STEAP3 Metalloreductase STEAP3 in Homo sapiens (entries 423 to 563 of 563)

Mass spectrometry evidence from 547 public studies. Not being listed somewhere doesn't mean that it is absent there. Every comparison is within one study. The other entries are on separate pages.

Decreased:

human bone marrow-derived mesenchymal stromal cells expanded in culture | adipogenic differentiation (14 days) vs undifferentiated | 4.2-fold (n=5)
human BT-549 breast cancer cells vs human MCF-10A breast epithelial cells | BT-549 triple-negative breast cancer cells vs non-tumorigenic MCF-10A cells | 2.5-fold (n=9)
human cultured cells | cysteine vs untreated | 3.2-fold (n=3)
normal human dermal fibroblasts cultured in vitro | conversion into adipocyte-like cells vs non-converted fibroblasts | 3.3-fold (n=6)
embryoid bodies differentiated from human hi12 iPSCs vs human hi12 induced pluripotent stem cells | embryoid bodies vs iPSCs | 2-fold (n=3)
human EW-7 Ewing sarcoma cells with doxycycline-inducible EWSR1-FLI1 shRNA | doxycycline-induced EWSR1-FLI1 knockdown vs untreated | 2.7-fold (n=3)
human HCT116 cells with auxin-inducible degron-tagged UPF1 | auxin-induced UPF1 depletion (24 h) vs DMSO | 1.7-fold (n=4)
human HDMB03 Group 3 medulloblastoma cells | SMARCA4 knockdown vs control | 1.6-fold (n=4)
crude chromatin fraction of human HEK293 cells | heat shock vs control | 1.6-fold (n=3)
human HEK293 cells | COX6B1 knockout vs wild type | 2.7-fold (n=3)
human HEK293 cells | SDHA knockout vs control | 1.6-fold (n=3)
human HEK293T cells | chronic heat stress 39 °C for 4 days vs 37 °C, Hsp90α knockout | 1.6-fold (n=3)
extracellular vesicles from human HEK-293T cells | TSPAN2 overexpression vs CD63 overexpression | 1.5-fold (n=3)
human HEK293T cells | MARCHF6 knockout vs non-targeting control | 1.3-fold (n=3)
differentiated human HepaRG liver cells | 5 µM tebufenpyrad vs DMSO control, 24 h | 1.9-fold (n=3)
differentiated human HepaRG liver cells | 10 µM tebufenpyrad vs DMSO control, 24 h | 2-fold (n=3)
differentiated human HepaRG liver cells | 10 µM tebufenpyrad vs DMSO, 24 h | 1.7-fold (n=3)
human HFFF-TERT fibroblasts | vaccinia virus 18 h vs 18 h mock | 1.4-fold (n=3)
human HFFF-TERT fibroblasts, cell-surface glycoprotein enrichment | vaccinia virus infection (18 h) vs mock | 1.6-fold (n=2)
proliferative early-passage human IMR90 lung fibroblasts | DMAG-17 (3 days) vs untreated | 1.5-fold (n=3)
proliferative early-passage human IMR90 lung fibroblasts | serum starvation (0.01% FBS, 1 day) vs complete medium | 1.6-fold (n=3)
proliferative early-passage human IMR90 lung fibroblasts | hydrogen peroxide (2 h, lysed 24 h later) vs untreated | 1.6-fold (n=3)
human hiPSC-derived Ngn2-induced neurons vs human hiPSCs | Ngn2-induced neurons (18 days) vs hiPSCs | 4-fold (n=2)
H9 human embryonic stem cells differentiating into induced neurons by NGN2 induction | day 1 vs day 0 of neuronal differentiation | 5.3-fold (n=2)
H9 human embryonic stem cells differentiating into induced neurons by NGN2 induction | day 2 vs day 0 of neuronal differentiation | 12-fold (n=2)
H9 human embryonic stem cells differentiating into induced neurons by NGN2 induction | day 4 vs day 0 of neuronal differentiation | 7.7-fold (n=2)
H9 human embryonic stem cells differentiating into induced neurons by NGN2 induction | day 6 vs day 0 of neuronal differentiation | 10-fold (n=2); this study has 3 more such comparisons
human iPSC-derived cells carrying doxycycline-inducible NGN2, cultured feeder-free | day 7 of neuronal induction vs undifferentiated iPSCs | 1.9-fold (n=3)
human iPSC-derived cells carrying doxycycline-inducible NGN2, cultured feeder-free | day 14 of neuronal induction vs undifferentiated iPSCs | 1.8-fold (n=3)
human induced pluripotent stem cells 201B7 vs human dermal fibroblasts HDF1388 in culture | iPSC 201B7 vs parental dermal fibroblasts | 2.3-fold (n=3)
human induced pluripotent stem cells differentiated into keratinocytes in culture | passage 0 vs day 17 of differentiation | 2.9-fold (n=5)
human JMSU1 bladder cancer cells | erdafitinib-resistant vs parental | 2.5-fold (n=3)
human KGN granulosa tumor cells | 50 µM forskolin (24 h) vs ethanol solvent control | 1.8-fold (n=3)
liver tissue from patients with hepatocellular carcinoma | hepatocellular carcinoma tumor vs adjacent non-tumor tissue | 6-fold (n=124)
liver tissue of hepatocellular carcinoma patients | hepatocellular carcinoma tumor vs matched adjacent non-tumor tissue | 8-fold (n=8)
formalin-fixed paraffin-embedded liver tissue from patients with hepatocellular carcinoma | lymphocyte-rich hepatocellular carcinoma vs adjacent normal tissue | 1.8-fold (n=13)
immune cell-depleted cell pellets (tumor, hepatocyte and stromal cells) from liver tissue of patients with hepatocellular carcinoma | hepatocellular carcinoma tumor vs adjacent non-tumorous liver | 3.8-fold (n=29)
RIPA-soluble protein fraction of human liver tissue | severe alcohol-related hepatitis vs healthy liver | 1.9-fold (n=11)
human LNCaP cells grown in charcoal-stripped serum medium | 10 nM R1881 vs ethanol vehicle | 2-fold (n=3)
human LX-2 hepatic stellate cell line lysates | TGF-β1 vs untreated | 1.9-fold (n=6)
human MDA-MB-231 breast cancer cells | Melbourne Medium vs conventional DMEM, both in 2D culture | 2.2-fold (n=4)
human MDA-MB-231 triple-negative breast cancer cells | TR-57 (150 nM, 48 h) vs DMSO vehicle | 2-fold (n=11)
human MDA-MB-231 breast cancer cells | WEHI-092 (10 µM, 24 h) vs DMSO | 1.5-fold (n=4)
human MOLM-14 acute myeloid leukemia cells | 100 nM crenolanib vs DMSO control | 1.3-fold (n=3)
surface proteins of human monocyte-derived macrophages differentiated in culture from CD14+ blood monocytes | interferon gamma (M1 polarisation) vs M-CSF-only control | 3-fold (n=2)
surface proteins of human monocyte-derived macrophages differentiated in culture from CD14+ blood monocytes | interleukin-4 (M2a polarisation) vs M-CSF-only control | 2.9-fold (n=2)
primary human myotubes differentiated in culture from skeletal muscle myoblasts in serum-free medium | day 10 vs day 1 of differentiation, without IGF1 | 2.4-fold (n=4)
primary human myotubes differentiated in culture from skeletal muscle myoblasts in serum-free medium | day 10 vs day 1 of differentiation, with IGF1 | 2.8-fold (n=4)
human NB1 neuroblastoma cells | ALKAL2 (24 h) vs untreated | 1.6-fold (n=2)
human OE33 oesophageal adenocarcinoma cells | radioresistant OE33R vs parental radiosensitive OE33P | 1.6-fold (n=4)
human PANC-1 pancreatic cancer cells | RMC-7977 (168 h) vs DMSO | 1.9-fold (n=3)
human PaTu-8902 pancreatic cancer cells | 5 uM brequinar (7 days) vs DMSO | 2.1-fold (n=3)
human PC-3 prostate cancer cells | β-boswellic acid (50 µM, 48 h) vs untreated | 1.6-fold (n=3)
human POE Ewing sarcoma cells with doxycycline-inducible EWSR1-FLI1 shRNA | doxycycline-induced EWSR1-FLI1 knockdown vs untreated | 1.8-fold (n=3)
human ReNcell neural stem cells differentiated into neurons | day 3 vs day 0 of neuronal induction, 2D culture | 1.7-fold (n=2)
in vitro differentiated human SGBS adipocytes | rosiglitazone vs DMSO (4 days) | 2-fold (n=4)
in vitro differentiated human SGBS adipocytes | 10 µM TBBPA vs DMSO (4 days) | 2-fold (n=4)
in vitro differentiated human SGBS adipocytes | 10 µM TBBPS vs DMSO (4 days) | 2.4-fold (n=4)
in vitro differentiated human SGBS adipocytes | rosiglitazone vs DMSO (8 days) | 2.5-fold (n=3); this study has 3 more such comparisons
sonicate fluid from arthroplasty components removed at revision surgery from people | periprosthetic joint infection vs non-infectious arthroplasty failure | 1.9-fold (n=24)
human naive pluripotent stem cells differentiated in 2D culture toward trophectoderm | 2% DMSO vs N2B27 medium without DMSO | 2.7-fold
human U1 promonocytic cells latently infected with HIV-1 | prostratin vs untreated | 1.5-fold (n=3)
human U251 glioblastoma cells under continuous temozolomide treatment | temozolomide for 6 days vs untreated | 1.5-fold (n=5)
human U251 glioblastoma cells under continuous temozolomide treatment | temozolomide for 10 days vs untreated | 1.7-fold (n=5)
human U251 glioblastoma cells under continuous temozolomide treatment | temozolomide for 21 days vs untreated | 1.6-fold (n=5)
human U-2 OS osteosarcoma cells | CPSF6 knockdown vs non-silencing control, both at 37 °C | 2.4-fold (n=4)
human U-2 OS osteosarcoma cells | CPSF6 knockdown vs non-silencing control, both at 32 °C | 1.8-fold (n=4)
human U-2 OS osteosarcoma cells | CPSF6 knockdown vs non-silencing control, both at 39 °C | 2.3-fold (n=4)
human U-2 OS osteosarcoma cells | 32 °C vs 37 °C in non-silencing control cells | 1.8-fold (n=4)
human U-2 OS osteosarcoma cells | IFN-γ (24 h) vs untreated control at 24 h | 3-fold (n=3)
human umbilical vein endothelial cells (HUVEC) cultured under flow or static conditions | laminar shear stress vs static | 2.1-fold (n=4)
human umbilical vein endothelial cells (HUVEC) cultured under flow or static conditions | oscillatory shear stress vs static | 1.6-fold (n=4)

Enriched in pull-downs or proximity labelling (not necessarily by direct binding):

streptavidin pull-downs from human A2780 ovarian cancer cells expressing mycBirA* | mycBirA*-Rab11a vs mycBirA* alone | quantified only in Rab11a (n=4)
streptavidin pull-downs from human A2780 ovarian cancer cells expressing mycBirA* | mycBirA*-Rab25 vs mycBirA* alone | quantified only in Rab25 (n=4)
anti-HA pull-downs from human A549 cells expressing HA-tagged viral proteins | HA-SARS-CoV-2 ORF3 pull-down vs control pull-down | quantified only in SARS2 ORF3 (n=4)
PhastID proximity-labeling streptavidin pull-downs from human A549 cells | wild-type KRAS PhastID pull-down vs no-bait control | 23-fold (n=3)
PhastID proximity-labeling streptavidin pull-downs from human A549 cells | KRAS G12C PhastID pull-down vs no-bait control | 43-fold (n=3)
PhastID proximity-labeling streptavidin pull-downs from human A549 cells | KRAS G12D PhastID pull-down vs no-bait control | 11-fold (n=3)
PhastID proximity-labeling streptavidin pull-downs from human A549 cells | KRAS G12V PhastID pull-down vs no-bait control | 23-fold (n=3)
streptavidin pull-downs of biotinylated proteins from CD9-knockout human A549 lung epithelial cells | CD9-TurboID vs cytosolic TurboID, 30 min biotin | quantified only in CD9 uninfected 30 min (n=3)
streptavidin pull-downs of biotinylated proteins from CD9-knockout human A549 lung epithelial cells | CD9-TurboID vs cytosolic TurboID, 60 min biotin | quantified only in CD9 uninfected 60 min (n=3)
anti-FLAG pull-downs from human AC16 cardiomyocytes | FLAG-PLIN5 pull-down vs FLAG-β-Gal pull-down | quantified only in PLIN5 wt IP (n=3)
GFP-Trap pull-downs from human cells expressing GFP-RPB1 | GFP-RPB1 pull-down vs blocked beads, UV-irradiated wild-type cells | quantified only in WT UV (n=4)
streptavidin pull-downs from human cells expressing MyrPalm-BirA* | biotin vs no biotin in MyrPalm-BirA* cells | quantified only in MyrPalm plus biotin (n=4)
streptavidin pull-downs from human cells expressing MyrPalm-BirA* vs streptavidin pull-downs from human cells expressing BirA* | MyrPalm-BirA* with biotin vs non-targeted BirA* | quantified only in MyrPalm plus biotin (n=3)
streptavidin pull-downs from sucrose-gradient fractions of human cells expressing MyrPalm-BirA* | biotin vs no biotin in MyrPalm-BirA* cells | quantified only in MyrPalm plus biotin (n=3)
streptavidin pull-downs from sucrose-gradient fractions of human cells expressing MyrPalm-BirA* vs streptavidin pull-downs from sucrose-gradient fractions of human cells expressing BirA* | MyrPalm-BirA* with biotin vs non-targeted BirA* | quantified only in MyrPalm plus biotin (n=2)
avidin pull-downs from cultured human epithelial cells surface-labelled on ice | furan-biotin BF with NBS oxidation vs DMSO only | quantified only in BF + NBS (n=3)
anti-HA pull-downs from human glioblastoma cells | CD47 pull-down vs control vector | 6-fold (n=3)
anti-FLAG pull-downs from human HEK293 cells | FLAG-ACAD11 pull-down vs empty vector control pull-down | 2.8-fold (n=5)
BirA*-FLAG bait BioID streptavidin pull-downs from human Flp-In T-REx 293 cells | Kir2.1 wild-type BioID vs transmembrane control BioID | 10-fold (n=3)
BirA*-FLAG bait BioID streptavidin pull-downs from human Flp-In T-REx 293 cells | Kir2.1 Δ314-315 mutant BioID vs transmembrane control BioID | 7-fold (n=3)
streptavidin pull-downs from human Flp-In T-REx HEK293 cells expressing BirA* fusion proteins, treated with tetracycline and biotin | EPHB6-BirA*-FLAG pull-down vs YFP-BirA*-FLAG control | quantified only in EPHB6 bait (n=3)
streptavidin pull-downs of biotinylated proteins from human HEK293 cells | TurboID-CFTR WT pull-down vs non-transfected cells | quantified only in TurboID-CFTR WT (n=4)
streptavidin pull-downs of miniTurbo proximity labelling in human Flp-In T-REx 293 cells | LYN-miniTurbo pull-down vs GFP-miniTurbo, both DMSO | 7.5-fold (n=3)
GFP-Trap pull-downs from human HEK293 cells overexpressing EGFP-tagged constructs | EGFP-MAST1 truncation mast27 pull-down vs EGFP alone | quantified only in MAST1 trunc 27 (n=3)
GFP-Trap pull-downs from human HEK293 cells overexpressing EGFP-tagged constructs | EGFP-MAST1 truncation mast116 pull-down vs EGFP alone | quantified only in MAST1 trunc 116 (n=3)
GFP-Trap pull-downs from human HEK293 cells overexpressing EGFP-tagged constructs | EGFP-MAST1 truncation mast168 pull-down vs EGFP alone | quantified only in MAST1 trunc 168 (n=3)
cell surface of human 293T cells | biotinylated glycoproteins vs non-biotinylated background, parental cells | 67-fold (n=4)
cell surface of human 293T cells | biotinylated glycoproteins vs non-biotinylated background, TECPR2 mutant cells | 190-fold (n=4)
acyl-biotin exchange pull-downs from human HEK293T cells | with hydroxylamine vs without hydroxylamine | 27-fold (n=2)
anti-FLAG pull-downs from human HEK293T cells co-expressing PLD3 and FICD | PLD3-FLAG pull-down vs untagged PLD3 control | quantified only in PLD3-FLAG bait (n=3)
streptavidin pull-downs from human HEK293 T-REx cells expressing BirA*-FLAG fusions, induced with tetracycline and treated with biotin | EPHA2-BirA*-FLAG BioID vs YFP-BirA*-FLAG control | quantified only in EPHA2 BioID (n=3)
streptavidin pull-downs from human HLF hepatocellular carcinoma cells expressing doxycycline-induced BirA-tagged proteins | BirA-alpha-catenin pull-down vs BirA empty vector | 3-fold (n=3)
GFP-Trap pull-downs from lentivirally transduced human HUVECs | mEGFP-SEC22B pull-down vs mEGFP alone pull-down | quantified only in SEC22B-GFP (n=3)
immunoprecipitates from human induced pluripotent stem cells | anti-G9a pull-down vs control IgG pull-down | quantified only in G9a IP (n=3, technical repeats)
anti-GFP pull-downs from human MCF-7 cells overexpressing GFP-tagged proteins vs anti-GFP pull-downs from human MCF-7 cells overexpressing GFP | GFP-TSPN6 pull-down vs GFP alone | quantified only in GFP-TSPN6 (n=4)
anti-FLAG pull-downs from human MDA-MB-231 cells | Flag-UBL3 pull-down vs Flag empty vector | 19-fold (n=3)
anti-FLAG pull-downs from human MDA-MB-231 cells | Flag-UBL3 pull-down vs Flag-UBL3 C113/114A mutant pull-down | 34-fold (n=3)
streptavidin pull-downs of biotinylated proteins from human MRC-5/hTERT lung fibroblasts expressing TurboID fusions | TYK2-TurboID vs TurboID-GFP-NES, no IFN-α2 | 10-fold (n=3)
streptavidin pull-downs of biotinylated proteins from human MRC-5/hTERT lung fibroblasts expressing TurboID fusions | TYK2-TurboID vs TurboID-GFP-NES, both with IFN-α2 for 20 min | 7.8-fold (n=3)
streptavidin pull-downs of biotinylated proteins from human MRC-5/hTERT lung fibroblasts expressing TurboID fusions | TYK2-TurboID vs TurboID-GFP-NES, both with IFN-α2 for 120 min | 14-fold (n=3)
streptavidin pull-downs from patient-derived glioblastoma culture U3017MG | endocytosed biotinylated capture vs control capture, hypoxia | quantified only in Endocytosed hypoxia (n=3)
KMT2A-rearranged B-cell precursor acute lymphoblastic leukemia patient-derived xenograft cells isolated from spleens of NSG mice | surface biotinylation pull-down vs non-biotinylated control | quantified only in Biotinylated (n=11)
NeutrAvidin pull-downs from polarized human T84 cell monolayers on transwell inserts | basolateral biotinylated pull-down vs non-biotinylated background | 3.7-fold (n=4)
surface-biotinylated proteins from human U-87 MG glioblastoma cells | biotin-labelled surface pull-down vs no-biotin control | 25-fold (n=3)
streptavidin pull-downs from human U87MG glioma cells | surface-biotinylated capture vs control capture, normoxia | 4.1-fold (n=3)
streptavidin pull-downs from human U87MG glioma cells | surface-biotinylated capture vs control capture, hypoxia | 6.1-fold (n=3)
streptavidin pull-downs from human U87MG glioma cells | endocytosed biotinylated capture vs control capture, normoxia | 4.2-fold (n=3)
streptavidin pull-downs from human U87MG glioma cells | endocytosed biotinylated capture vs control capture, hypoxia | 6.8-fold (n=3)
anti-Cav-1 pull-downs from human XG-21 myeloma cells vs anti-IgG isotype control pull-downs from human XG-21 myeloma cells | Cav-1 pull-down vs IgG isotype control pull-down | quantified only in Cav-1 IP (n=5)

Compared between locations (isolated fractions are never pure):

Homo sapiens A549 cells | late vs early endosomes, infected without amphotericin B | 1.7-fold lower (n=3)
Homo sapiens | primary adipocytes vs stromal vascular fraction | 2.7-fold lower (n=7)
Homo sapiens | cultured fibroblasts vs cultured keratinocytes | 2.1-fold higher (n=5)
Homo sapiens foreskin fibroblasts | nuclear vs cytoplasmic fraction, mock-infected | 3.2-fold higher (n=3)
human HEK293T cells expressing cleavable epitope-tagged REEP5 | microsomes vs cell lysate | 3.4-fold higher (n=3)
human HEK293T cells expressing cleavable epitope-tagged SEC61b | microsomes vs cell lysate | 2.4-fold higher (n=3)
Homo sapiens | hepatic stellate cells vs hepatocytes | 40-fold lower (n=3)
Homo sapiens | KURAMOCHI vs CAOV3 cells | quantified only in CAOV3 (n=6)
Homo sapiens | liver sinusoidal endothelial cells vs hepatocytes | 32-fold lower (n=3)
extracellular vesicles from human MDA-MB-231 breast cancer cells | MoVes vs small EVs | 1.6-fold lower (n=3)
Homo sapiens | islets vs exocrine tissue, non-pregnant | 2.2-fold lower (n=6)
Homo sapiens | fibroblast-like synoviocytes vs mesenchymal stromal cells | 2.6-fold lower (n=5)
Homo sapiens trophectoderm stem cells | extracellular vesicles vs whole cell lysate | 21-fold higher (n=6)

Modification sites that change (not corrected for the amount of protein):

K484 ubiquitination (diGly remnant on lysine) (Q658P3): human SH-SY5Y cells | CCNF knockout vs wild type | 1.6-fold higher (n=4)
S17 phosphorylation (Q658P3): human MCF7 breast cancer cells | tamoxifen-resistant (TAMR) vs parental, both serum-starved and unstimulated | 5.5-fold higher (n=3)
S17 phosphorylation (Q658P3): human U251 glioblastoma cells | 10 µM L41 (72 h) vs untreated | 5.4-fold lower (n=4)
S19 phosphorylation (Q658P3): human U251 glioblastoma cells | 10 µM L41 (72 h) vs untreated | 3.1-fold higher (n=4)
S20 phosphorylation (Q658P3): human HaCaT cells | 10% serum (10 min) vs untreated | 2.3-fold lower (n=4)
S20 phosphorylation (Q658P3): human T24 bladder cancer cells | hypoxia and glucose deprivation vs normoxia and glucose-replete | 3.3-fold higher (n=3)
S20 phosphorylation (Q658P3): human U251 glioblastoma cells | 10 µM L41 (72 h) vs untreated | 5-fold lower (n=4)